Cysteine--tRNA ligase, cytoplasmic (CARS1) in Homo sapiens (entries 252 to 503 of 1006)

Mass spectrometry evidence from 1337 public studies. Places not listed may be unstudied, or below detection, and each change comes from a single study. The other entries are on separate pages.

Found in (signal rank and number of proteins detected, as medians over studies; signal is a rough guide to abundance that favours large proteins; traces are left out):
EGI-1 cells: rank 1000 of 5800 (1 study)
CD8+ CAR-T cells: rank 1100 of 6400 (1 study)
DU145 cells: rank 1000 of 6200 (2 studies, 1000 to 1100)
iPSC-derived dopaminergic neurons: rank 1200 of 8800 (1 study)
peripheral blood mononuclear cells: rank 1000 of 5900 (5 studies, 670 to 1900)
A2780 cells: rank 1000 of 6100 (4 studies, 400 to 1400)
GP2d cells: rank 1000 of 6200 (1 study)
hTERT RPE-1 cells: rank 1100 of 7100 (3 studies, 530 to 1900)
MFM223 and MDA-MB-231 cells: rank 1100 of 6900 (1 study)
glioblastoma stem cells: rank 780 of 3400 (1 study)
MDA-MB-415 cells: rank 850 of 4000 (1 study)
HFF-1 cells (Homo sapiens with Human betaherpesvirus 5): rank 960 of 5100 (1 study)
Huh7 cells: rank 1100 of 7200 (11 studies, middle half 960 to 1700)
enteroids: rank 1100 of 6300 (1 study)
ACH-3P cells: rank 690 of 2600 (1 study)
cartilage chondrocytes: rank 750 of 3100 (1 study)
HEL92.1.7 cells: rank 1000 of 5800 (1 study)
fibroblasts: rank 1000 of 5700 (6 studies, 330 to 2000)
brain microvascular endothelial cells: rank 1000 of 5300 (3 studies, 820 to 1700)
OPM-2 cells: rank 1200 of 8100 (1 study)
iPSC-derived astrocytes: rank 1100 of 6800 (4 studies, 810 to 1900)
limbal epithelial stem cells: rank 870 of 4100 (1 study)
SK-MEL-28 cells: rank 1100 of 7000 (2 studies, 690 to 1600)
MM.1S cells: rank 1000 of 5600 (8 studies, middle half 870 to 1200)
T24 cells: rank 900 of 4400 (4 studies, 460 to 1200)
HL-60 cells: rank 1000 of 5400 (5 studies, 460 to 2500)
Tig120 fibroblasts: rank 810 of 3500 (1 study)
A431 cells: rank 1100 of 6200 (4 studies, 430 to 2000)
ChiPS4 cells: rank 860 of 3900 (1 study)
SH-SY5Y cells: rank 1200 of 7100 (15 studies, middle half 1100 to 1600)
brainstem: rank 870 of 4000 (1 study)
iPSC-derived cardiac cells: rank 1100 of 6800 (1 study)
PC-3 cells: rank 1000 of 5200 (9 studies, middle half 570 to 1200)
skin fibroblasts: rank 870 of 3900 (10 studies, middle half 520 to 920)
SKM-1 cells: rank 1100 of 6000 (1 study)
induced regulatory T cells: rank 820 of 3500 (1 study)
ES-2 cells: rank 960 of 4800 (1 study)
LS1034 cells: rank 1200 of 7900 (1 study)
iPSC-derived podocytes: rank 810 of 3400 (1 study)
143B cells: rank 940 of 4500 (1 study)
KG-1 cells: rank 1100 of 6000 (1 study)
pancreatic neuroendocrine neoplasm: rank 1200 of 7000 (1 study)
LN-18 cells: rank 670 of 2300 (1 study)
LP-1 cells: rank 1300 of 8100 (1 study)
foreskin fibroblasts: rank 770 of 3000 (3 studies, 280 to 1100)
keratinocytes: rank 900 of 4100 (6 studies, 740 to 1000)
germinal vesicle oocytes: rank 1100 of 6000 (1 study)
MEG-01 cells: rank 1200 of 7300 (2 studies, 980 to 1400)
AC16 cells: rank 1100 of 6500 (2 studies, 970 to 1300)
MIA PaCa-2 cells: rank 1000 of 5200 (12 studies, middle half 810 to 1500)
A1847 cells: rank 940 of 4400 (1 study)
92-1 cells: rank 780 of 2900 (1 study)
AC16 cells (Homo sapiens with Severe acute respiratory syndrome coronavirus 2): rank 950 of 4400 (1 study)
HPAC cells: rank 920 of 4100 (2 studies, 690 to 1100)
bone marrow mesenchymal progenitor cells: rank 850 of 3500 (1 study)
HMy2.C1R cells: rank 1300 of 7700 (1 study)
A549 cells (Homo sapiens with Severe acute respiratory syndrome coronavirus 2): rank 920 of 4100 (4 studies, 580 to 1700)
prostate tumor orthograft (Homo sapiens with Mus musculus): rank 790 of 3000 (1 study)
OCI-AML5 cells: rank 1100 of 5900 (1 study)
pancreatic stellate cells: rank 760 of 2800 (2 studies, 470 to 1100)
substantia nigra: rank 1000 of 5000 (2 studies, 810 to 1300)
menstrual blood-derived mesenchymal stem cells: rank 520 of 1300 (1 study)
BT40 cells: rank 990 of 4600 (1 study)
PL-21 cells: rank 1100 of 5700 (1 study)
RS4;11 cells: rank 1100 of 5800 (1 study)
epidermis of skin equivalent: rank 890 of 3700 (1 study)
BEAS-2B cells: rank 970 of 4400 (2 studies, 650 to 1300)
nasal epithelium ALI culture (Homo sapiens with Severe acute respiratory syndrome coronavirus 2): rank 970 of 4300 (1 study)
nasal epithelium ALI culture: rank 980 of 4300 (1 study)
EOL-1 cells: rank 1100 of 5900 (1 study)
DLD-1 cells: rank 970 of 4200 (8 studies, middle half 860 to 1100)
NCI-H1975 cells: rank 1100 of 5500 (2 studies, 880 to 1300)
AGS cells: rank 1100 of 5300 (3 studies, 960 to 1100)
NT2 cells: rank 1200 of 6100 (2 studies, 1100 to 1300)
ME-1 cells: rank 1100 of 5800 (1 study)
cultured adipocytes: rank 1200 of 6000 (1 study)
bone marrow stromal cells: rank 800 of 2800 (2 studies, 510 to 1100)
CaOV3 cells: rank 1100 of 5000 (1 study)
UT-7 cells: rank 1200 of 5900 (1 study)
endothelial colony forming cells: rank 1400 of 8300 (1 study)
MM6 cells: rank 1200 of 5900 (1 study)
MelJuSo cells: rank 1100 of 5000 (2 studies, 990 to 1100)
gastric cancer cell lines: rank 1300 of 7500 (1 study)
OV81.2 cells: rank 1300 of 7200 (1 study)
DKFZ-BT66 cells: rank 1100 of 5700 (1 study)
sperm: rank 970 of 4000 (7 studies, 340 to 1200)
NCI-H838 cells: rank 850 of 3100 (1 study)
C-28/I2 cells: rank 940 of 3800 (1 study)
cerebral cortex: rank 1100 of 5500 (5 studies, 1000 to 1500)
HBEC3-KT cells: rank 1000 of 4600 (1 study)
MCF7-TR cells: rank 860 of 3100 (1 study)
pancreatic cancer cells: rank 1200 of 6300 (3 studies, 540 to 2000)
OVCAR-8 cells: rank 1200 of 6000 (3 studies, 810 to 1500)
dorsolateral prefrontal cortex: rank 820 of 2800 (1 study)
iPS cells: rank 890 of 3400 (5 studies, 600 to 1100)
MV4-11 cells: rank 1300 of 6700 (5 studies, 1000 to 2600)
H9 embryonic stem cells: rank 1000 of 4600 (1 study)
DAOY cells: rank 1200 of 5900 (2 studies, 1100 to 1300)
U-87 MG cells: rank 840 of 3000 (3 studies, 620 to 1000)
OKF6/TERT1 cells: rank 1000 of 4100 (1 study)
medulla oblongata: rank 840 of 2900 (1 study)
MDA-MB-435 cells: rank 700 of 2000 (1 study)
3D bone model: rank 900 of 3300 (1 study)
LNCaP AI cells: rank 1300 of 6700 (1 study)
Ewing sarcoma xenograft tumors (Homo sapiens with Mus musculus): rank 1200 of 5600 (1 study)
Kasumi-1 cells: rank 1100 of 5000 (2 studies, 840 to 1400)
IGROV1 cells: rank 1100 of 5200 (1 study)
LN-229 cells: rank 710 of 2000 (2 studies, 670 to 750)
coronary artery endothelial cells: rank 1000 of 3900 (4 studies, 930 to 1700)
HaCaT cells: rank 910 of 3200 (6 studies, 460 to 1200)
gingival fibroblasts (Homo sapiens with Human alphaherpesvirus 1): rank 1100 of 5200 (1 study)
AMO-1 cells: rank 1000 of 3900 (2 studies, 780 to 1200)
liver spheroids: rank 1200 of 5900 (1 study)
bladder cancer cell lines: rank 1100 of 4900 (1 study)
AsPC-1 cells: rank 1000 of 4000 (3 studies, 700 to 1200)
HEK293A cells: rank 1100 of 4400 (1 study)
neurons: rank 1200 of 5800 (1 study)
LS174T cells: rank 1100 of 4700 (2 studies, 1100 to 1200)
EA.hy926 cells: rank 1500 of 7900 (2 studies, 1300 to 1600)
MOLM-13 cells: rank 1100 of 4800 (4 studies, 1100 to 2300)
Calu-3 cells (Homo sapiens with Severe acute respiratory syndrome coronavirus 2): rank 1400 of 7400 (4 studies, 680 to 1900)
BxPC-3 cells: rank 950 of 3300 (3 studies, 940 to 1600)
Flp-In T-REx 293 cells: rank 1500 of 8300 (1 study)
blood serum: rank 600 of 1300 (1 study)
embryoid bodies: rank 1400 of 7200 (1 study)
22Rv1 cells: rank 1200 of 5000 (8 studies, middle half 960 to 1400)
HLE-B3 cells: rank 1100 of 4600 (1 study)
Mono-Mac-6 cells: rank 1300 of 6000 (1 study)
MO3.13 cells: rank 820 of 2400 (2 studies)
neuroepithelial stem cells: rank 950 of 3200 (1 study)
cerebral organoids: rank 1300 of 5700 (8 studies, middle half 940 to 1300)
PC-3 and PC-3M cells: rank 860 of 2600 (1 study)
HFF cells infected with parasites (Toxoplasma gondii with Homo sapiens): rank 1100 of 4000 (1 study)
2-cell embryo: rank 1300 of 6100 (1 study)
293T cells: rank 1200 of 5400 (2 studies, 840 to 1600)
Ewing sarcoma cells: rank 1400 of 7300 (1 study)
ECRF24 cells: rank 970 of 3300 (1 study)
ML-2 cells: rank 1300 of 5800 (1 study)
NB1 cells: rank 1600 of 8300 (2 studies, 1400 to 1700)
BT-549 cells: rank 1300 of 5900 (4 studies, 360 to 1700)
liver metastasis: rank 1400 of 7000 (1 study)
double-positive cells: rank 1300 of 5800 (1 study)
intermediate monocytes: rank 1100 of 4100 (1 study)
LM3 cells: rank 1200 of 5300 (1 study)
LUHMES cells: rank 1200 of 4700 (2 studies, 970 to 1400)
astrocytes (Homo sapiens with Severe acute respiratory syndrome coronavirus 2): rank 1300 of 5600 (1 study)
RPMI-8226 cells: rank 1400 of 6200 (2 studies, 1100 to 1600)
NCI-H23 cells: rank 1300 of 5400 (2 studies, 830 to 1700)
SU.86.86 cells: rank 1500 of 7900 (1 study)
THP-1 cells (Homo sapiens with Semliki Forest virus): rank 1200 of 4900 (1 study)
hepatic progenitor cells: rank 1000 of 3400 (1 study)
Ishikawa cells: rank 1300 of 5400 (2 studies, 670 to 1900)
medulloblastoma: rank 1500 of 7700 (2 studies, 1300 to 1700)
skeletal muscle myotubes: rank 1000 of 3400 (2 studies, 800 to 1200)
SeAx cells: rank 1000 of 3500 (1 study)
articular chondrocytes: rank 1500 of 7200 (1 study)
MCF10A cells: rank 1200 of 4500 (10 studies, middle half 810 to 1500)
cytotrophoblast progenitor cells: rank 950 of 2900 (1 study)
liver sinusoidal endothelial cells: rank 1500 of 6800 (1 study)
intestinal organoid monolayers (Homo sapiens with microbial community): rank 1400 of 6300 (1 study)
cardiac fibroblasts: rank 1000 of 3200 (2 studies, 910 to 1100)
Huh7 cells (Homo sapiens with SARS coronavirus): rank 1400 of 6500 (1 study)
MOLT-4 cells: rank 1300 of 5600 (2 studies, 860 to 1800)
JHOC-5 cells: rank 1500 of 6900 (2 studies, 1400 to 1500)
SUIT-2.028 cells: rank 740 of 1700 (1 study)
UMRC-2 cells: rank 870 of 2400 (1 study)
iPSC-derived midbrain dopaminergic neurons: rank 1500 of 6800 (2 studies, 840 to 2100)
CD34+ hematopoietic stem/progenitor cells: rank 1500 of 7000 (1 study)
HEK293T cells: rank 1300 of 5300 (46 studies, middle half 1000 to 1700)
T cells: rank 1100 of 4000 (7 studies, 660 to 1500)
RPTEC/TERT1 cells: rank 1000 of 3300 (2 studies, 860 to 1200)
RD cells: rank 1600 of 7700 (2 studies, 1500 to 1700)
chronic lymphocytic leukemia cells: rank 1100 of 3800 (3 studies, 1100 to 1500)
CD4+ CAR-T cells: rank 1300 of 5100 (1 study)
Huh7 cells (Homo sapiens with Severe acute respiratory syndrome coronavirus 2): rank 1400 of 5900 (2 studies, 820 to 2000)
metastatic pancreatic ductal adenocarcinoma tumor: rank 1500 of 7000 (1 study)
brain: rank 1200 of 4500 (4 studies, 1000 to 1400)
QH cells: rank 1100 of 3500 (1 study)
intrahepatic cholangiocarcinoma cell lines: rank 940 of 2700 (1 study)
SK-N-BE(2) cells (Homo sapiens with Human alphaherpesvirus 3): rank 1400 of 5600 (1 study)
T-ALL cells: rank 1300 of 4800 (2 studies, 1200 to 1300)
Purkinje cells: rank 1100 of 3400 (1 study)
blood platelets: rank 930 of 2600 (4 studies, 580 to 1200)
THP-1 macrophages: rank 1300 of 4900 (7 studies, 380 to 1800)
prostate cancer cells: rank 1700 of 8400 (2 studies, 1300 to 2000)
A549-ACE2 cells (Homo sapiens with Severe acute respiratory syndrome-related coronavirus): rank 1400 of 5700 (1 study)
temporal cortex: rank 1300 of 4800 (2 studies, 1000 to 1600)
PEER cells: rank 1100 of 3400 (1 study)
THP-1 cells (Homo sapiens with Mycobacterium marinum): rank 1000 of 3100 (1 study)
neural progenitor cells: rank 1500 of 6500 (4 studies, 350 to 1700)
HPAF-II cells: rank 960 of 2700 (3 studies, 950 to 1400)
CD8+ T cells: rank 950 of 2600 (3 studies, 720 to 1000)
SET-2 cells: rank 1400 of 5900 (1 study)
glioblastoma cells: rank 1100 of 3600 (5 studies, 280 to 1300)
astrocytes: rank 1200 of 4000 (3 studies, 640 to 1200)
H1792 cells: rank 1000 of 2900 (1 study)
B cells: rank 1000 of 2900 (3 studies, 950 to 1700)
D283 Med cells: rank 1800 of 9600 (1 study)
BT-474 cells: rank 1400 of 5800 (4 studies, 440 to 1900)
Calu-3 cells: rank 1600 of 7400 (2 studies, 1000 to 2300)
2102Ep cells: rank 1100 of 3200 (1 study)
carotid atherosclerotic plaque: rank 1300 of 4400 (1 study)
umbilical vein endothelial cells: rank 1200 of 4100 (6 studies, 830 to 1500)
astrocytes (Homo sapiens with Human immunodeficiency virus 1 with Severe acute respiratory syndrome coronavirus 2): rank 1400 of 5600 (1 study)
293T cells (Homo sapiens with Severe acute respiratory syndrome coronavirus 2): rank 1700 of 7600 (1 study)
thoracic aorta: rank 1600 of 6800 (1 study)
NCI-H292 cells: rank 860 of 2000 (1 study)
colon submucosa/wall: rank 1100 of 3000 (1 study)
head and neck squamous cell carcinoma tumor: rank 1800 of 9200 (1 study)
dentate gyrus: rank 1300 of 4900 (1 study)
451Lu cells: rank 1200 of 4000 (1 study)
SIG-M5 cells: rank 1500 of 5800 (1 study)
platelets: rank 1100 of 3500 (5 studies, 1000 to 2400)
CCRF-CEM cells: rank 1200 of 3600 (1 study)
triple-negative breast cancer cells: rank 930 of 2300 (1 study)
T47D cells: rank 1300 of 4300 (8 studies, middle half 1000 to 1500)
colon: rank 1300 of 4400 (7 studies, 1200 to 2400)
blastocyst: rank 1500 of 5800 (1 study)
valve interstitial cells: rank 1700 of 7600 (1 study)
medulloblastoma tumor: rank 1800 of 8300 (1 study)
TT cells: rank 1800 of 8100 (1 study)
pancreatic tumor: rank 1400 of 5100 (4 studies, 1300 to 1700)
regulatory T cells: rank 1100 of 3100 (1 study)
iPSC-derived midbrain progenitor cells: rank 1600 of 6700 (1 study)
podocytes: rank 1000 of 2700 (2 studies, 890 to 1200)
RPE1 cells: rank 1100 of 3000 (5 studies, 570 to 1900)
lung: rank 1400 of 5300 (6 studies, 710 to 2000)
spleen: rank 1100 of 3200 (1 study)
MNT-1 cells: rank 1500 of 5800 (2 studies, 1500 to 1600)
subcutaneous adipose tissue: rank 1300 of 3900 (3 studies, 1000 to 1700)
lens: rank 630 of 980 (1 study)
PNT1A cells: rank 1500 of 5300 (1 study)
blood: rank 1200 of 3400 (1 study)
hippocampus: rank 1300 of 4100 (3 studies, 780 to 1300)
Caco-2 cells (Homo sapiens with Severe acute respiratory syndrome coronavirus 2): rank 1400 of 5100 (4 studies, 920 to 1900)
KGN cells: rank 1300 of 4100 (3 studies, 860 to 1300)
white matter: rank 1200 of 3600 (3 studies, 980 to 1400)
LX-2 cells: rank 1700 of 7300 (2 studies, 1100 to 2400)
tumor interstitial fluid: rank 960 of 2200 (1 study)
PLB-985 cells: rank 1600 of 5900 (1 study)
iPSC-derived microglia: rank 1600 of 6500 (3 studies, 1300 to 1800)
SK-N-BE(2) cells: rank 1700 of 6600 (2 studies, 1500 to 1800)
Huh1 cells: rank 1600 of 5900 (2 studies, 1000 to 2100)
THP-1 cells: rank 1400 of 4400 (19 studies, middle half 1000 to 1500)
AML cells: rank 1600 of 5800 (4 studies, 330 to 2500)
MCF-7 cells: rank 1400 of 4800 (26 studies, middle half 1200 to 1800)
SK-BR-3 cells: rank 1500 of 5600 (3 studies, 900 to 2700)
conventional CD4+ T cells: rank 1100 of 3000 (1 study)
HEK293 cells: rank 1600 of 5900 (47 studies, middle half 1200 to 1900)
hTERT-BJ-5ta fibroblasts: rank 1000 of 2300 (1 study)
Huh7 cells (Homo sapiens with MERS coronavirus): rank 1700 of 6900 (1 study)
stem cell-derived cardiomyocyte aggregates: rank 1300 of 4000 (1 study)